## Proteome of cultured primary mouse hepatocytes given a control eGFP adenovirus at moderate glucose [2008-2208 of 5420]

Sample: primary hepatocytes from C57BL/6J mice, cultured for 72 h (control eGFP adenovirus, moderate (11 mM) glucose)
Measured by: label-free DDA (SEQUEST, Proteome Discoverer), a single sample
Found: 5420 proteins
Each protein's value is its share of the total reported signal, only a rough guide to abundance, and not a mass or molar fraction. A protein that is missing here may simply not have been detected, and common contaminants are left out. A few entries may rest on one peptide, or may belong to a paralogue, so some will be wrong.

symbol	accession	amount (ppm)
Coq5	Q9CXI0	24
Rae1	Q8C570	24
Tns3	A0A5F8MPF2	24
Uba6	Q8C7R4	24
Gnpda1	O88958	24
Mrpl13	Q9D1P0	24
Prpf19	Q99KP6	24
Ilf3	Q9Z1X4	24
Ampd3	A0A1L1SRX2	24
Fam25a	Q8CF02	24
Phpt1	Q9DAK9	24
Son	H9KV00	24
Plod3	Q9R0E1	24
Rock2	A0A1Y7VMN0	24
Ppp1r12a	Q9DBR7	24
Prpf40a	A0A6Q6PUT5	24
Nek5	Q7TSC3	24
Cherp	G5E8I8	24
Scyl2	Q8CFE4	24
Cd63	P41731	23
Arfgef2	A2A5R2	23
Ccn1	P18406	23
Epb41	A2A841	23
Larp4b	Q6A0A2	23
Kpna6	O35345	23
Ktn1	F8VQC7	23
Eif3k	Q9DBZ5	23
Sumo3	Q9Z172	23
Steap4	Q923B6	23
Trappc3	O55013	23
Tmx2	Q9D710	23
Tra2b	P62996	23
Ufm1	P61961	23
Rab1b	Q9D1G1	23
Psip1	Q99JF8	23
Creld1	Q91XD7	23
Rap1gds1	E9Q912	23
Larp1	Q6ZQ58	23
Ggcx	Q9QYC7	23
Sirt2	Q8VDQ8	23
Mrpl4	Q9DCU6	23
Xrn2	Q9DBR1	23
Dcps	Q9DAR7	23
Mrpl58	Q8R035	23
Dazap1	Q3UGB5	23
Thumpd3	P97770	23
Eif2b1	Q99LC8	23
Nucks1	Q80XU3	23
Uchl5	Q9WUP7	23
Mcat	Q8R3F5	23
Mgat1	P27808	23
Osbpl8	B9EJ86	23
Tmem43	Q9DBS1	23
Elp1	Q7TT37	23
Acot8	P58137	23
Adh4	Q9QYY9	23
Reep5	G3X8R0	23
Abcb7	Q61102	23
Eef1e1	Q9D1M4	23
Timm50	Q9D880	23
Glrx5	Q80Y14	23
Metap2	Q3UI33	22
Mtnd1	P03888	22
Mtif2	Q91YJ5	22
Eif2b3	B1AUN2	22
Dnajc7	A0A6I8MWX8	22
Ogt	Q8CGY8	22
Diaph1	E9PV41	22
Derl1	Q99J56	22
Tollip	Q9QZ06	22
Ncstn	P57716	22
Spag9	Q58A65	22
Mrpl3	Q99N95	22
Prkaa2	Q8BRK8	22
Sra1	A0A8Q0Q6H9	22
Atp6v1e1	P50518	22
Pgam5	Q8BX10	22
Pex6	Q99LC9	22
Dhrs7	Q9CXR1	22
Srprb	P47758	22
Ccdc22	Q9JIG7	22
Lmf1	Q3U3R4	22
Tmed5	Q9CXE7	22
Lrrfip1	Q3UZ39	22
Slc25a12	Q8BH59	22
Ap2s1	P62743	22
Esyt2	Q3TZZ7	22
Gnl1	P36916	22
Mapk14	P47811	22
Sh3pxd2b	A0A5F8MPP7	22
Vars2	Q3U2A8	22
Mrpl1	Q99N96	22
Scrn3	Q3TMH2	22
Aprt	P08030	22
Phf5a	P83870	22
Nipsnap2	O55126	22
Cdk5rap3	Q99LM2	22
Pdhx	Q8BKZ9	22
Ccar2	Q8VDP4	22
Rpl22l1	Q9D7S7	22
Slc25a23	Q6GQS1	22
Cops3	O88543	22
Cxadr	P97792	22
Stub1	Q9WUD1	22
QNG1	G3X8U3	22
Rbm25	B2RY56	22
Nat8f5	Q9QXS8	22
Pea15	Q62048	22
Sugct	Q7TNE1	22
Cstf1	Q99LC2	22
Ndufaf2	Q59J78	22
Tsg101	Q61187	21
Gstm5	P48774	21
Map2k2	Q63932	21
Nars2	Q8BGV0	21
Golga2	A0A6I8MX07	21
Nudcd1	A0A2K6EDK3	21
Phkg2	Q9DB30	21
Rab21	P35282	21
Myh14	Q6URW6	21
Snx6	Q6P8X1	21
Stam2	O88811	21
Fabp2	P55050	21
Lpgat1	E9QL80	21
Ndufa3	Q9CQ91	21
Pvr	Q8K094	21
Bop1	P97452	21
Celf1	A0A0R4J0T5	21
Psmg1	Q9JK23	21
Pus1	H7BX59	21
Map7d1	A2AJI0	21
Tm9sf2	P58021	21
Asgr2	P24721	21
Yars2	Q8BYL4	21
Mrps16	Q9CPX7	21
Mrpl46	Q9EQI8	21
Gm20521	D3Z5F7	21
Dek	Q7TNV0	21
Coq4	Q8BGB8	21
Sfn	O70456	21
Tspan4	A0A668KLD1	21
Tubb2b	Q9CWF2	21
Snap47	Q8R570	21
Creg1	O88668	21
Emc2	Q9CRD2	21
Ufsp2	Q99K23	21
Snap23	Q9D3L3	20
Purb	O35295	20
Coq3	Q8BMS4	20
Tmem126a	Q9D8Y1	20
Iigp1	Q9QZ85	20
Csnk2a2	O54833	20
Rdh16f2	Q8K3M1	20
Usp10	P52479	20
Sepsecs	Q6P6M7	20
Zbtb20	Q8K0L9	20
Puf60	Q3UEB3	20
Ivl	G3X9D9	20
Hcfc1	Q61191	20
Marf1	Q8BJ34	20
Zbed5	B2RPU8	20
Araf	P04627	20
Nudt2	P56380	20
Dcakd	Q8BHC4	20
Acss3	Q14DH7	20
U2surp	Q6NV83	20
Ifit1	Q64282	20
Csnk2b	P67871	20
Crkl	P47941	20
Smu1	Q3UKJ7	20
Nudt16	Q6P3D0	20
Mfge8	P21956	20
Odr4	Q4PJX1	20
Sult1b1	Q9QWG7	20
Aifm2	Q8BUE4	20
Pitpna	P53810	20
Copg2	Q9QXK3	20
Rnmt	Q9D0L8	20
Sec24b	Q80ZX0	20
S100a13	A0A0A0MQ90	19
Trappc5	Q9CQA1	19
Pex3	Q9QXY9	19
Lims1	E9QP62	19
Arpc5l	Q9D898	19
Atxn2	E9QM77	19
Pacsin3	Q99JB8	19
Helz2	A2AS03	19
Mrpl17	Q9D8P4	19
Q8VE95	Q8VE95	19
Rbm3	O89086	19
Nmt1	O70310	19
Dpysl2	A0AAQ4VMY7	19
Dynll1	P63168	19
Mrpl47	Q8K2Y7	19
Cutc	Q9D8X1	19
Chmp1b1	Q99LU0	19
Chmp4b	Q9D8B3	19
Gmppa	Q922H4	19
Nras	P08556	19
Ppp6c	Q9CQR6	19
Elac2	Q80Y81	19